## atp2b1a (Calcium-transporting ATPase) in Danio rerio [A0A8M9Q0B2]

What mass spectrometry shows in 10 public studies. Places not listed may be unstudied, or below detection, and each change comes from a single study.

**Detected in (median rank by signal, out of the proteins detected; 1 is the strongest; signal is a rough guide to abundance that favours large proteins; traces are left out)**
* sperm; no. 200 of 4700 (1 study)
* telencephalon; no. 200 of 700 (1 study)
* medulla oblongata; no. 190 of 580 (1 study)
* tectum and habenula; no. 410 of 720 (1 study)
* PAC2 cells; no. 1200 of 6400 (1 study)
* testis; no. 720 of 1100 (1 study)
* eye; no. 1400 of 2700 (1 study)
* embryo; no. 2500 of 5700 (2 studies, 1100 to 3800)
* liver; no. 3100 of 5200 (1 study)
* larval trunk; no. 3300 of 5700 (1 study)

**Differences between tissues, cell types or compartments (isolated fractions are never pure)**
* lens of adult wild-type AB zebrafish | lens nucleus vs lens cortex | 3x higher (n=3)